Title: ZMO0937, Aromatic-amino-acid transaminase, Zymomonas mobilis

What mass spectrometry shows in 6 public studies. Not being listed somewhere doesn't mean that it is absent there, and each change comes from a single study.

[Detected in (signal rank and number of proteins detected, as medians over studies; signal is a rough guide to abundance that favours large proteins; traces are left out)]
- cultured cells [#560 of 1500 (6 studies, 410 to 840)]

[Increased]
- cellobiose-adapted growth vs glucose growth [cell pellets of Zymomonas mobilis ZM4 expressing Caulobacter crescentus glycosyl hydrolase GH3]: 1.6-fold (n=3)
- minimal vs rich medium, anaerobic, growth phase [Zymomonas mobilis ZM4 cells grown in minimal medium with glucose vs Zymomonas mobilis ZM4 cells grown in rich medium with glucose]: 1.6-fold (n=3)
- minimal vs rich medium, anaerobic, stationary phase [Zymomonas mobilis ZM4 cells grown in minimal medium with glucose vs Zymomonas mobilis ZM4 cells grown in rich medium with glucose]: 1.7-fold (n=3)
- 25% hydrolysate vs minimal medium [Zymomonas mobilis ZM4 cultures grown anaerobically]: 2.1-fold (n=3)
- 0.3 M ethanol vs untreated minimal medium [Zymomonas mobilis ZM4 cultures grown anaerobically]: 2-fold (n=3)
- 0.6 M ethanol vs untreated minimal medium [Zymomonas mobilis ZM4 cultures grown anaerobically]: 2.3-fold (n=3)
- 0.8 M ethanol vs untreated minimal medium [Zymomonas mobilis ZM4 cultures grown anaerobically]: 2.5-fold (n=3)

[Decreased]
- 100% hydrolysate vs minimal medium [Zymomonas mobilis ZM4 cultures grown anaerobically]: 2.2-fold (n=3)